**Escherichia coli hha, Hemolysin expression-modulating protein Hha**

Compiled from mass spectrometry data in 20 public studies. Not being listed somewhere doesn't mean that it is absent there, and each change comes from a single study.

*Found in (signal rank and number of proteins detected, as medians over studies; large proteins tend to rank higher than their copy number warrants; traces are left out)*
cultured cells (Escherichia coli with Escherichia virus T7)	rank 670 of 2700 (1 study)
cultured cells	rank 1100 of 2100 (17 studies, middle half 960 to 1200)
cultured cells (Escherichia coli with Escherichia phage hildybeyeler)	rank 1400 of 2400 (1 study)
biofilm	rank 1600 of 2600 (1 study)

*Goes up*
aerobic vs anaerobic growth, wild type, in Escherichia coli K-12 MG1655 cells grown in MOPS glucose minimal medium: 2.1x (n=3)

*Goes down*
carbon starvation (4 h in M9 salts without carbon) vs exponential growth in LB, in Escherichia coli K-12 cultures grown in LB: 16x (n=2)